## NARS Asparagine--tRNA ligase, cytoplasmic in Homo sapiens [K7ENF0]

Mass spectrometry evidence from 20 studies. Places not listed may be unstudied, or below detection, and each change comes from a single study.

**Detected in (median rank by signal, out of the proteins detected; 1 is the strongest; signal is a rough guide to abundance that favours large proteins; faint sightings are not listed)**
- NALM-6 cells: no. 380 of 8100 (1 study)
- giant cell tumor of bone cells: no. 380 of 7000 (1 study)
- brain microvascular endothelial cells: no. 380 of 4400 (2 studies, 360 to 400)
- ReN-derived astrocytes: no. 370 of 2300 (1 study)
- osteosarcoma cells: no. 810 of 7100 (1 study)
- bone marrow mesenchymal stem cells: no. 1000 of 7100 (1 study)
- osteoblasts: no. 1200 of 7100 (1 study)
- CHME3 cells: no. 1600 of 3800 (1 study)
- HGEK-16 gingival keratinocytes (Homo sapiens with Aggregatibacter actinomycetemcomitans): no. 2000 of 3300 (1 study)
- HaCaT cells: no. 4500 of 8400 (1 study)
- HepG2 cells: no. 4400 of 7800 (1 study)
- HUVEC-CS cells: no. 3900 of 5900 (1 study)
- induced pluripotent stem cells: no. 4600 of 8100 (2 studies, 3600 to 5600)
- RKO cells: no. 4700 of 7400 (1 study)
- HEK293 cells: no. 4800 of 7900 (2 studies, 4200 to 5400)
- MCF7 cells: no. 5000 of 8300 (1 study)
- A549 cells: no. 5200 of 8200 (1 study)
- iPSC-derived cardiac cells: no. 4800 of 6800 (1 study)
- GAMG cells: no. 5000 of 7400 (1 study)
- RC-K8 cells: no. 5300 of 7800 (1 study)
- embryoid bodies: no. 6000 of 9500 (1 study)

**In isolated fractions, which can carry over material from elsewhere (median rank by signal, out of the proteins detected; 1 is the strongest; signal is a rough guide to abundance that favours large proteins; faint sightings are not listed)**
- K562 cells, NP-40-soluble fraction: no. 180 of 5400 (1 study)
- brain microvascular endothelial cells, extracellular vesicles: no. 180 of 2900 (1 study)
- Huh7 cells, cytoplasm: no. 320 of 5700 (1 study)
- Huh7 cells, nucleus: no. 740 of 4200 (1 study)

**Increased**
- early-stage non-small cell lung cancer tumours; large cell neuroendocrine carcinoma vs adenocarcinoma: 1.3x (n=10)
- pancreatic cells differentiated in vitro from human embryonic stem cell line HUES8; day 59 duct-like organoids vs day 13 pancreatic progenitors: 1.6x (n=3)

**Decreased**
- 10-week cortical organoids differentiated from human induced pluripotent stem cells vs human induced pluripotent stem cells (UCLiOO017-A-1 line); cortical organoids (IDMA medium) vs undifferentiated iPSCs: quantified only in iPSC (n=3)
- human Ff-I01 iPSCs differentiated into hepatocyte-like cells in 2D culture; day 7 of differentiation vs day 0 iPSCs: 1.7x (n=3)
- human Ff-I01 iPSCs differentiated into hepatocyte-like cells in 2D culture; day 9 of differentiation vs day 0 iPSCs: 1.8x (n=3)
- human Ff-I01 iPSCs differentiated into hepatocyte-like cells in 2D culture; day 11 of differentiation vs day 0 iPSCs: 2.1x (n=3)
- human Ff-I01 iPSCs differentiated into hepatocyte-like cells in 2D culture; day 13 of differentiation vs day 0 iPSCs: 2.2x (n=3)
- human Ff-I01 iPSCs differentiated into hepatocyte-like cells in 2D culture; day 17 of differentiation vs day 0 iPSCs: 1.9x (n=2)

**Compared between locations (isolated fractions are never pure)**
- Homo sapiens CD4+ T cells; nucleus vs cytosol, resting cells: 2.1x lower (n=3)
- Homo sapiens CD4+ T cells; membrane/organelle fraction vs cytosol, resting cells: 1.8x lower (n=3)